# Ald1 – Fructose-bisphosphate aldolase in Drosophila melanogaster [P07764]

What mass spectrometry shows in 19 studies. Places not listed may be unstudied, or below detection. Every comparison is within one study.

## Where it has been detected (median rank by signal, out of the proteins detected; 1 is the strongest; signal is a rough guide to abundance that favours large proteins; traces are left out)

prepupa: no. 21 of 6900 (1 study)
whole body: no. 18 of 3100 (3 studies, 8 to 44)
head: no. 23 of 4600 (4 studies, 19 to 47)
S2R+ cells: no. 27 of 4200 (1 study)
testis: no. 37 of 5700 (1 study)
larva: no. 36 of 5100 (2 studies, 14 to 59)
preblastoderm embryo extract: no. 66 of 2500 (1 study)
flight muscle: no. 63 of 2200 (1 study)
embryo: no. 72 of 1600 (1 study)
midgut: no. 81 of 1900 (2 studies, 53 to 110)
S2 cells (Drosophila melanogaster with Cricket paralysis virus): no. 130 of 1400 (1 study)
S2 cells: no. 150 of 1400 (1 study)

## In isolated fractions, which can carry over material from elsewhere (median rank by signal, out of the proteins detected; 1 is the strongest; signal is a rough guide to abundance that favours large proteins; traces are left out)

L2-4 cells, cytoplasm: no. 87 of 3300 (1 study)
L2-4 cells, membranes: no. 140 of 3900 (1 study)
L2-4 cells, soluble nuclear extract: no. 210 of 3800 (1 study)
L2-4 cells, chromatin: no. 260 of 3400 (1 study)
brain, mitochondria: no. 260 of 2000 (1 study)

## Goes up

P. entomophila infection (6 h) vs uninfected [dissected guts of adult male Drosophila melanogaster]: 2.1-fold (n=5)
P. entomophila infection (16 h) vs uninfected [dissected guts of adult male Drosophila melanogaster]: 2.3-fold (n=5)
P. entomophila infection (16 h) vs uninfected [dissected guts of adult female Drosophila melanogaster]: 2.5-fold (n=5)